# rmt3 (Ribosomal protein arginine N-methyltransferase rmt3), Schizosaccharomyces pombe [O13648]

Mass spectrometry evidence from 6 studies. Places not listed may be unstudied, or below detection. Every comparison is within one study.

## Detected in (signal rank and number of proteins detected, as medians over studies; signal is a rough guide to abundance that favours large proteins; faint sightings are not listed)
cultured cells	#780 of 1800 (4 studies, 480 to 940)

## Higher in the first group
phosphate starvation for 12 h vs phosphate-replete medium — culture medium of Schizosaccharomyces pombe cells grown in defined synthetic medium for 12 h — 1.9-fold (n=3)

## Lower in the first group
phosphate-free medium for 4 h vs before starvation — Schizosaccharomyces pombe whole-cell lysates — 1.4-fold
phosphate-free medium for 8 h vs before starvation — Schizosaccharomyces pombe whole-cell lysates — 1.9-fold
phosphate-free medium for 12 h vs before starvation — Schizosaccharomyces pombe whole-cell lysates — 2.1-fold
phosphate-free medium for 24 h vs before starvation — Schizosaccharomyces pombe whole-cell lysates — 2.6-fold